# Differences in proximity partners between HTLV-1 Tax1c (Melanesian) and Tax1a in human Jurkat T-cells [1-153 of 307]

Genotype a Tax1 assembles an NF-κB-activating signalling complex at the Golgi apparatus. This comparison asks how the neighbourhood of a Melanesian genotype c Tax1 differs from it. Both variants were fused to the biotin ligase BioID2 and expressed in Jurkat T-cells for 20 hours with biotin. Their streptavidin-captured proteomes were compared directly.

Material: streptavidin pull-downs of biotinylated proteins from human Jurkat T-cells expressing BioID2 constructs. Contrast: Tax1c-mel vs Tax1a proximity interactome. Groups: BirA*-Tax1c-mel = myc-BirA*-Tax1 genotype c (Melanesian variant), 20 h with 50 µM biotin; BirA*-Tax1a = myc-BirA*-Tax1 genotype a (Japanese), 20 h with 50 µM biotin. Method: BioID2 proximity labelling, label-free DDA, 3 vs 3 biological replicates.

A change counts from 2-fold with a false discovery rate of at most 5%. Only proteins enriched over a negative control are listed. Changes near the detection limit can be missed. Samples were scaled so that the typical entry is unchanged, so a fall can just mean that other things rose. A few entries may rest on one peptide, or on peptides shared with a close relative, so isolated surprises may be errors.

Of 2754 proteins tested, 207 were higher and 100 lower in “BirA*-Tax1c-mel” than in “BirA*-Tax1a”.

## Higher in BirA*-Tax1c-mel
gene,fold change,consistent replicates
ZNRF3,52×,3/3
KPNA3,18×,3/3
DHX15,15×,3/3
FUS,15×,3/3
CCDC12,14×,3/3
KBTBD3,14×,3/3
EWSR1,9.9×,3/3
EXOSC5,9.5×,3/3
PTBP1,9.2×,3/3
SFPQ,9×,3/3
PPIL1,8.9×,3/3
CTBP1,8.6×,3/3
HNRNPL,8.5×,3/3
HNRNPUL1,7.7×,3/3
TAF15,7.6×,3/3
RIOX2,7.5×,3/3
DHX9,7.3×,3/3
ZNF106,6.8×,3/3
UNG,6.1×,3/3
SYNE1,6×,3/3
RAD51AP1,5.9×,3/3
RBM23,5.9×,3/3
HNRNPDL,5.7×,3/3
DAZAP1,5.6×,3/3
HIRIP3,5.5×,3/3
EGR1,5.4×,3/3
JUNB,5.4×,3/3
RTF2,5.4×,3/3
NECAP1,5×,3/3
RBM12B,5×,3/3
SMNDC1,4.9×,3/3
RBM45,4.9×,3/3
HNRNPA2B1,4.8×,3/3
HNRNPK,4.7×,3/3
LUC7L,4.6×,3/3
HNRNPA3,4.6×,3/3
ATF1,4.6×,3/3
HNRNPA1,4.5×,3/3
SPDYA,4.4×,3/3
NFYA,4.4×,3/3
RBBP6,4.4×,3/3
DDX17,4.4×,3/3
SCAF8,4.3×,3/3
CELF2,4.3×,3/3
UTRN,4.3×,3/3
SLU7,4.3×,3/3
BAG4,4.1×,3/3
TOB1,4.1×,3/3
WBP2,4×,3/3
FOS,4×,3/3
SPAG7,4×,3/3
HNRNPH1,4×,3/3
AKAP8,3.9×,3/3
RBM12,3.9×,3/3
ICE2,3.9×,3/3
SRSF3,3.8×,3/3
RBM10,3.7×,3/3
YLPM1,3.6×,3/3
CLK1,3.6×,3/3
PPP2R2A,3.6×,3/3
DDX5,3.6×,3/3
U2AF2,3.5×,3/3
PIBF1,3.5×,3/3
SSBP2,3.5×,3/3
AK2,3.5×,3/3
HDGF,3.5×,3/3
CDK7,3.4×,3/3
CCAR1,3.4×,3/3
APEX1,3.4×,3/3
SF1,3.4×,3/3
CCNB1,3.4×,3/3
PYGO2,3.3×,3/3
HNRNPH2,3.3×,3/3
CELF1,3.3×,3/3
NUDT21,3.3×,3/3

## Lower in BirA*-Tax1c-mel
gene,fold change,consistent replicates
GOLGB1,64×,3/3
ZFYVE1,16×,2/2
AP2A1,14×,3/3
LMNB2,13×,3/3
IMMT,12×,3/3
SH3GLB1,8.6×,3/3
CENPF,8.4×,3/3
PLAA,7.9×,3/3
VIM,7.7×,3/3
PNPT1,7.3×,3/3
TDRKH,6.5×,3/3
ZNF804A,6.4×,3/3
ICE1,6.3×,3/3
ZFP36,6×,3/3
GGA2,5.8×,3/3
DLD,5.7×,3/3
TAX1BP1,5.5×,3/3
MED27,5.5×,3/3
EIF3F,5.3×,3/3
ATF7IP,5×,3/3
SH3GLB2,4.8×,3/3
FAAP20,4.7×,3/3
WRN,4.7×,3/3
SPICE1,4.6×,3/3
TUBGCP3,4.5×,3/3
BCAS2,4.3×,3/3
AAAS,4.3×,3/3
PJA2,4.2×,3/3
ZPR1,4.1×,3/3
PSMA3,4×,3/3
COPS6,4×,3/3
ST13,3.9×,3/3
DNAJC7,3.7×,3/3
CPSF3,3.7×,3/3
TCP1,3.6×,3/3
HSP90B1,3.6×,2/2
CDK5RAP2,3.3×,3/3
CEP63,3.2×,2/2
DDX20,3.1×,3/3
PML,3.1×,3/3
STAMBPL1,3.1×,3/3
ACSL3,3.1×,3/3
CEP250,3×,3/3
PSMD1,2.9×,3/3
RNF214,2.9×,3/3
SNAPC4,2.9×,3/3
MRTFA,2.9×,3/3
BUB1B,2.9×,3/3
ZBTB2,2.8×,2/2
VEZF1,2.8×,3/3
MTHFD1,2.8×,3/3
ACTR2,2.8×,3/3
NBR1,2.7×,3/3
MAP3K7,2.7×,3/3
GGA3,2.7×,3/3
FDPS,2.6×,2/2
FZR1,2.6×,2/2
NAA30,2.6×,3/3
PAN2,2.5×,3/3
CNOT1,2.5×,3/3
SETDB1,2.4×,3/3
CASP2,2.4×,3/3
OFD1,2.4×,3/3
FOXP4,2.4×,3/3
MAEA,2.4×,3/3
CENPE,2.4×,3/3
SECISBP2L,2.4×,2/2
PTPN22,2.4×,3/3
MED10,2.3×,3/3
ZNF93,2.3×,3/3
THOC3,2.3×,3/3
PSMA1,2.3×,3/3
CCT3,2.3×,3/3
ARPC3,2.3×,3/3

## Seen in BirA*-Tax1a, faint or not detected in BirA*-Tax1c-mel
gene name,replicates detected
CCDC158,3/3
SMU1,3/3
EXOSC6,3/3
PCYT1A,3/3

Golgi proteins are labelled much less by the Melanesian variant, most strikingly the golgin giantin (GOLGB1), along with GGA2. This fits a protein that does not gather at the Golgi. Instead it labels more nuclear RNA-binding proteins, including the FET family members FUS, EWSR1 and TAF15, several hnRNPs, SFPQ and DHX9; TAX1BP1 is lower.